Glyoxalase domain-containing protein 4 (glod4), Danio rerio

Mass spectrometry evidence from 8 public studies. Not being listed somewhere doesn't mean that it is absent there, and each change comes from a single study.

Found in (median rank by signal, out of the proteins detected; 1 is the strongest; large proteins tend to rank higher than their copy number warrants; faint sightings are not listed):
- sperm [rank 410 of 4700 (1 study)]
- PAC2 cells [rank 890 of 6400 (1 study)]
- liver [rank 850 of 5200 (1 study)]
- ventricle [rank 1100 of 5000 (1 study)]
- atrium [rank 1200 of 5300 (1 study)]
- eye [rank 880 of 2700 (1 study)]
- testis [rank 730 of 1100 (1 study)]
- larva [rank 1900 of 6000 (1 study)]
- larval trunk [rank 3000 of 5700 (1 study)]